# RAB4A, Ras-related protein Rab-4A in Homo sapiens (entries 1 to 213 of 640)

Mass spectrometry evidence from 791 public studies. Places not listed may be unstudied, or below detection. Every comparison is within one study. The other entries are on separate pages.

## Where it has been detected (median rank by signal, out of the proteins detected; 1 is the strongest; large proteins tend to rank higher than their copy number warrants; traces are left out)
- temporal lobe [rank 190 of 3800 (1 study)]
- parietal cortex [rank 230 of 3700 (1 study)]
- occipital cortex [rank 240 of 3800 (1 study)]
- A549-ACE2 cells (Homo sapiens with Severe acute respiratory syndrome-related coronavirus) [rank 350 of 5700 (1 study)]
- placenta [rank 250 of 2500 (1 study)]
- medulla oblongata [rank 360 of 2900 (1 study)]
- appendix [rank 320 of 2000 (1 study)]
- seminal vesicle [rank 350 of 1800 (1 study)]
- tonsil [rank 420 of 2200 (1 study)]
- endometrium [rank 590 of 4000 (1 study)]
- OV231 cells [rank 820 of 7200 (1 study)]
- anus [rank 500 of 2600 (1 study)]
- temporal cortex [rank 690 of 4800 (2 studies, 570 to 810)]
- germinal vesicle oocytes [rank 860 of 6000 (1 study)]
- OV81.2 cells [rank 940 of 7200 (1 study)]
- KCNR cells [rank 1100 of 8700 (1 study)]
- 2-cell embryo [rank 930 of 6100 (1 study)]
- prostate cancer organoids [rank 1100 of 7100 (1 study)]
- PEO1 cells [rank 1000 of 6300 (1 study)]
- Mast97 cells [rank 1200 of 8700 (1 study)]
- iPSC-derived cortical neurons [rank 960 of 5500 (2 studies, 880 to 1000)]
- MAST109 cells [rank 1300 of 8700 (1 study)]
- hepatic progenitor cells [rank 800 of 3400 (1 study)]
- LGG275 astrocytoma cells [rank 1000 of 5300 (1 study)]
- hepatocyte-like cells [rank 820 of 3300 (1 study)]
- OVSAHO cells [rank 1000 of 5000 (1 study)]
- iPSC-derived cardiac cells [rank 1200 of 6800 (1 study)]
- iPSC-derived dopaminergic neurons [rank 1400 of 8800 (1 study)]
- cerebellum [rank 930 of 3700 (4 studies, 230 to 1600)]
- saliva [rank 500 of 1000 (1 study)]
- CaOV3 cells [rank 1100 of 5000 (1 study)]
- HEK293 Flp-In cells [rank 1500 of 8400 (1 study)]
- iPSC-derived neurons [rank 1400 of 6900 (5 studies, 1300 to 2900)]
- jejunal enteroids [rank 1400 of 6700 (1 study)]
- OVCAR-3 cells [rank 1600 of 8700 (2 studies, 840 to 2400)]
- pancreatic islets [rank 1400 of 6900 (1 study)]
- sperm [rank 1100 of 4000 (7 studies, 870 to 2400)]
- patient-derived tumoroids [rank 1400 of 6600 (1 study)]
- brainstem [rank 1200 of 4000 (1 study)]
- olfactory bulb [rank 1100 of 3300 (1 study)]
- KURAMOCHI cells [rank 1400 of 5100 (1 study)]
- patient-derived glioblastoma cells [rank 1200 of 4100 (1 study)]
- substantia nigra [rank 1400 of 4800 (3 studies, 1100 to 1700)]
- iPSC-derived midbrain dopaminergic neurons [rank 1600 of 6800 (2 studies)]
- OPM-2 cells [rank 1800 of 8100 (1 study)]
- IMR-90 cells [rank 1700 of 7500 (1 study)]
- OE19 cells [rank 1200 of 3200 (1 study)]
- frontal cortex [rank 1300 of 4100 (3 studies, 220 to 1500)]
- glioma stem cells [rank 1700 of 7000 (3 studies, 650 to 2100)]
- iPSC-derived macrophages [rank 1400 of 4500 (4 studies, 530 to 4200)]
- AGS cells [rank 1500 of 5300 (3 studies, 1300 to 4300)]
- myotubes [rank 1500 of 4800 (1 study)]
- brain [rank 1400 of 4500 (4 studies, 290 to 2600)]
- LNCaP AI cells [rank 1800 of 6700 (1 study)]
- SiHa cells [rank 820 of 1400 (1 study)]
- right atrial appendage [rank 1400 of 3900 (1 study)]
- semen [rank 920 of 1800 (1 study)]
- LNCaP cells [rank 1800 of 6400 (4 studies, 110 to 3600)]
- NIH:OVCAR-3 cells [rank 1500 of 4900 (1 study)]
- chorionic villi [rank 860 of 1500 (1 study)]
- liver metastasis [rank 1800 of 7000 (1 study)]
- platelets [rank 1300 of 3500 (5 studies, 1100 to 1700)]
- MEL202 R625G-DEG cells [rank 2000 of 7900 (1 study)]
- prostate [rank 1600 of 4700 (2 studies, 1500 to 1600)]
- U251 cells [rank 1700 of 5400 (3 studies, 1200 to 4400)]
- colon goblet cells [rank 1900 of 6800 (1 study)]
- thyroid [rank 1100 of 2100 (2 studies)]
- THP-1 macrophages [rank 1800 of 5500 (5 studies, 230 to 2200)]
- LS174T cells [rank 1900 of 6000 (1 study)]
- differentiated neurons [rank 1400 of 3200 (1 study)]
- induced neurons [rank 2000 of 6700 (4 studies, 1600 to 2900)]
- Flp-In T-REx 293 cells [rank 2200 of 8300 (1 study)]
- JHOC-5 cells [rank 2100 of 6900 (2 studies, 1900 to 2200)]
- T-REx-293 cells [rank 2100 of 7100 (2 studies, 2000 to 2200)]
- blood platelets [rank 1300 of 2600 (2 studies, 810 to 1700)]
- SH-SY5Y cells [rank 2200 of 7500 (13 studies, middle half 1900 to 2500)]
- SF188 cells [rank 1300 of 2800 (1 study)]
- skin organoid epidermis [rank 2100 of 7100 (1 study)]
- Ishikawa cells [rank 1900 of 5400 (2 studies, 1400 to 2300)]
- 22Rv1 cells [rank 2000 of 6000 (5 studies, 84 to 3900)]
- medulloblastoma tumor [rank 2300 of 8300 (1 study)]
- ovary [rank 1500 of 3600 (2 studies, 150 to 2900)]
- lymphoma cell lines [rank 2500 of 9100 (1 study)]
- IMR-32 cells [rank 1500 of 3200 (1 study)]
- ovarian tumor [rank 2200 of 7300 (3 studies, 2000 to 2800)]
- VCaP cells [rank 2100 of 6300 (2 studies, 1700 to 2400)]
- SNU-387 cells [rank 2100 of 6300 (2 studies, 1300 to 2900)]
- entorhinal cortex [rank 1800 of 4800 (1 study)]
- premotor cortex [rank 1600 of 3700 (1 study)]
- prostate cancer cells [rank 2400 of 8400 (2 studies, 2300 to 2500)]
- cardiac fibroblasts [rank 1700 of 3900 (1 study)]
- Flp-In 293 cells [rank 2400 of 7700 (1 study)]
- proximal tubular epithelial cells [rank 2100 of 6400 (1 study)]
- LX-2 cells [rank 2300 of 7300 (2 studies, 1300 to 3300)]
- microglia [rank 2300 of 7200 (1 study)]
- kidney [rank 1800 of 4500 (3 studies, 1500 to 2600)]
- MCF10A cells [rank 2300 of 7200 (5 studies, 2100 to 4000)]
- bile duct [rank 1800 of 4600 (1 study)]
- colon [rank 1800 of 4300 (4 studies, 290 to 2800)]
- oocytes [rank 1200 of 1900 (1 study)]
- ES-2 cells [rank 1900 of 4800 (1 study)]
- neural stem cells [rank 2500 of 8400 (2 studies, 2300 to 2800)]
- colorectal adenoma [rank 2000 of 5200 (2 studies, 1900 to 2100)]
- exocrine pancreas [rank 2100 of 5800 (2 studies, 1900 to 2400)]
- Huh7 cells (Homo sapiens with Dengue virus) [rank 1200 of 1800 (1 study)]
- heart [rank 1800 of 4200 (3 studies, 500 to 1900)]
- MCF7-TR cells [rank 1600 of 3100 (1 study)]
- trophectoderm-like cells [rank 2600 of 8600 (1 study)]
- WM239A cells [rank 2400 of 7200 (1 study)]
- skin [rank 1900 of 4700 (3 studies, 1700 to 2300)]
- SK-OV-3 cells [rank 2000 of 4900 (2 studies, 1800 to 2200)]
- Purkinje cells [rank 1700 of 3400 (1 study)]
- HepG2 cells [rank 2300 of 6400 (18 studies, middle half 1900 to 2700)]
- prefrontal cortex [rank 2600 of 8500 (1 study)]
- induced hepatocytes [rank 2200 of 5900 (1 study)]
- leukemic stem/progenitor cells [rank 2500 of 7800 (1 study)]
- trigeminal ganglion [rank 1400 of 2300 (1 study)]
- SK-N-BE(2)-C cells [rank 2000 of 4700 (1 study)]
- Huh7 cells [rank 2500 of 7300 (10 studies, middle half 2100 to 3200)]
- Huh7 cells (Homo sapiens with Severe acute respiratory syndrome coronavirus 2) [rank 2500 of 7600 (1 study)]
- A549-ACE2 cells (Homo sapiens with Severe acute respiratory syndrome coronavirus 2) [rank 2200 of 5700 (3 studies, 360 to 3500)]
- SK-N-BE(2) cells (Homo sapiens with Human alphaherpesvirus 3) [rank 2200 of 5600 (1 study)]
- HEK293 cells [rank 2400 of 6500 (40 studies, middle half 2000 to 2700)]
- melanoma [rank 2500 of 7300 (3 studies, 1900 to 4200)]
- iPSC-derived microglia [rank 2400 of 6500 (3 studies, 2100 to 3200)]
- A549-ACE2 cells [rank 2200 of 5700 (3 studies, 370 to 3600)]
- articular chondrocytes [rank 2500 of 7200 (1 study)]
- SW1463 cells [rank 2700 of 8600 (1 study)]
- intestinal organoid monolayers (Homo sapiens with microbial community) [rank 2300 of 6300 (1 study)]
- SK-N-BE(2) cells [rank 2400 of 6600 (2 studies, 2100 to 2600)]
- coronary artery smooth muscle cells [rank 1800 of 3800 (1 study)]
- pheochromocytoma cells [rank 1800 of 3600 (1 study)]
- hepatic stellate cells [rank 2400 of 6400 (1 study)]
- frontal lobe [rank 1600 of 3000 (1 study)]
- neuroepithelial stem cells [rank 1700 of 3200 (1 study)]
- blood neutrophils [rank 2100 of 5000 (1 study)]
- decidua [rank 1300 of 1900 (1 study)]
- perirhinal cortex [rank 2100 of 4900 (1 study)]
- urine [rank 1400 of 2100 (2 studies)]
- BE(2)-C cells [rank 2600 of 7400 (1 study)]
- telencephalic organoids [rank 2300 of 5900 (1 study)]
- GSC456 glioblastoma stem cells [rank 2500 of 7000 (1 study)]
- Huh1 cells [rank 2300 of 5900 (2 studies, 1700 to 2900)]
- RERF-LC-KJ cells [rank 1700 of 3300 (1 study)]
- white matter [rank 2200 of 5200 (2 studies, 1400 to 2900)]
- mobilized peripheral blood CD34+ cells [rank 2700 of 8300 (1 study)]
- meningioma [rank 1400 of 2100 (1 study)]
- HEK293T cells [rank 2300 of 5700 (37 studies, middle half 1700 to 2700)]
- skin fibroblasts [rank 2200 of 5100 (4 studies, 2000 to 2400)]
- H1299 cells [rank 2600 of 7500 (2 studies, 2100 to 3200)]
- C3A cells [rank 1800 of 3400 (1 study)]
- retinal pigment epithelium [rank 2600 of 7100 (1 study)]
- CA1 region of hippocampus [rank 2200 of 5300 (1 study)]
- rectal cancer [rank 1900 of 4000 (1 study)]
- cerebral organoids [rank 2500 of 6800 (5 studies, 2000 to 3000)]
- high-grade glioma [rank 1800 of 3500 (2 studies, 950 to 2700)]
- myocardium [rank 1600 of 2800 (1 study)]
- placenta barrier model [rank 2600 of 7000 (1 study)]
- iPSC-derived astrocytes [rank 2600 of 6800 (4 studies, 2100 to 2900)]
- bone marrow mesenchymal stromal cells [rank 2200 of 4800 (2 studies, 1900 to 2400)]
- HL-60 cells [rank 2300 of 5500 (4 studies, 1800 to 2800)]
- iPSC-derived retinal pigment epithelium [rank 2700 of 7600 (1 study)]
- intrahepatic cholangiocarcinoma cell lines [rank 1600 of 2700 (1 study)]
- limbal epithelial stem cells [rank 2000 of 4100 (1 study)]
- granulosa cells [rank 2400 of 5700 (1 study)]
- HK-2 cells [rank 2100 of 4600 (2 studies, 2100 to 2200)]
- lung adenocarcinoma cells [rank 2700 of 7100 (2 studies, 2200 to 3100)]
- breast tumor [rank 2200 of 4700 (4 studies, 1300 to 2300)]
- lentoid bodies [rank 3000 of 8700 (1 study)]
- astrocytes [rank 2400 of 5600 (1 study)]
- MRC-5 cells [rank 2500 of 5900 (1 study)]
- urinary bladder [rank 1800 of 3100 (2 studies, 1000 to 2500)]
- dentate gyrus [rank 2200 of 4900 (1 study)]
- MV4-11 cells [rank 2600 of 6700 (5 studies, 1800 to 3500)]
- motor cortex [rank 1800 of 3000 (1 study)]
- pancreatic tumor [rank 2900 of 8200 (2 studies, 2500 to 3300)]
- NCI-H660 cells [rank 3100 of 9500 (1 study)]
- left atrial appendage [rank 1500 of 2200 (1 study)]
- LS180 cells [rank 3400 of 11000 (1 study)]
- olfactory mucosa [rank 1900 of 3300 (1 study)]
- right ventricle myocardium [rank 1700 of 2600 (1 study)]
- MRC-5 cells (Homo sapiens with Simian adenovirus Y25 with Severe acute respiratory syndrome coronavirus 2) [rank 2500 of 5900 (1 study)]
- A549-hACE2 cells (Homo sapiens with Severe acute respiratory syndrome coronavirus 2) [rank 2700 of 6700 (1 study)]
- dorsolateral prefrontal cortex [rank 1700 of 2800 (1 study)]
- HT-29 cells [rank 3000 of 8300 (4 studies, 2500 to 4600)]
- A673 cells [rank 2600 of 6300 (1 study)]
- OECM-1 cells [rank 2700 of 6700 (1 study)]
- differentiated neural progenitor cells [rank 2500 of 5900 (1 study)]
- cortical plate [rank 1700 of 2600 (1 study)]
- colon cancer cells [rank 2600 of 6100 (1 study)]
- midbrain organoids [rank 2600 of 6300 (1 study)]
- pancreas [rank 2600 of 6200 (3 studies, 1900 to 3200)]
- monocyte-derived mature dendritic cells [rank 2100 of 3900 (1 study)]
- THP-1 cells [rank 2500 of 5900 (11 studies, middle half 1900 to 3200)]
- BT-549 cells [rank 2800 of 7200 (2 studies, 2000 to 3700)]
- Huh-7 Lunet cells [rank 1700 of 2700 (1 study)]
- cerebral cortex [rank 2500 of 5500 (4 studies, 1600 to 2700)]
- kidney tubular epithelial cells [rank 3200 of 9200 (1 study)]
- TEX cells [rank 2700 of 6800 (1 study)]
- A549 cells [rank 2800 of 7300 (18 studies, middle half 2600 to 3300)]
- RT-112 cells [rank 1700 of 2600 (1 study)]
- T47D cells [rank 2500 of 5700 (4 studies, 1500 to 3400)]
- mesangial cells [rank 2800 of 6800 (1 study)]
- nasal epithelium ALI culture [rank 2200 of 4300 (1 study)]
- interventricular septum [rank 2500 of 5400 (1 study)]
- skeletal muscle myotubes [rank 1900 of 3300 (1 study)]
- synovial fibroblasts [rank 2600 of 6000 (1 study)]
- hippocampal graft (Homo sapiens with Mus musculus) [rank 2900 of 7600 (1 study)]
- dermal fibroblasts [rank 2500 of 5700 (7 studies, 1600 to 3600)]
- nasal epithelium ALI culture (Homo sapiens with Severe acute respiratory syndrome coronavirus 2) [rank 2200 of 4300 (1 study)]
- T cells [rank 2200 of 4100 (2 studies, 1700 to 2600)]
- A549-hACE2 cells [rank 2800 of 6700 (1 study)]
- glioblastoma stem cells [rank 2000 of 3400 (1 study)]